Mus musculus Slc41a1 Solute carrier family 41 member 1

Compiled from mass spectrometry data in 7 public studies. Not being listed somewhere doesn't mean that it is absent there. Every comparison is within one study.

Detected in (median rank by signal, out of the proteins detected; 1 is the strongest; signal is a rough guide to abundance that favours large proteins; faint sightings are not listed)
pancreas: rank 3000 of 7400 (2 studies, 2400 to 3600)
hepatoma cells: rank 5900 of 8600 (1 study)

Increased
membrane fraction of bone marrow cells from INR leukemic mice cultured ex vivo | methyl beta-cyclodextrin (24 h) vs vehicle | 2.5x (n=3)
EpCAM+ colonic epithelial cells sorted from distal colon of C57BL/6 mice | wild-type C. rodentium-attached cells (6 dpi) vs uninfected | 1.6x (n=3)
EpCAM+ colonic epithelial cells sorted from distal colon of C57BL/6 mice | CRM12 C. rodentium-attached cells (6 dpi) vs uninfected | 1.5x (n=3)
lung tissue of mice | bleomycin-induced fibrosis at day 28 vs healthy day 0 | 1.7x (n=4)

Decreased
membrane fraction of bone marrow cells from INR leukemic mice co-cultured with bone marrow endothelial cells | Compound 27 Elovl1 inhibitor (7 days) vs vehicle | 1.6x (n=3)

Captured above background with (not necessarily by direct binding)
biotinylated proteins captured from hippocampal CA1 of mice | PSD95-TurboID in stratum radiatum vs control TurboID | quantified only in Stratum radiatum (n=4)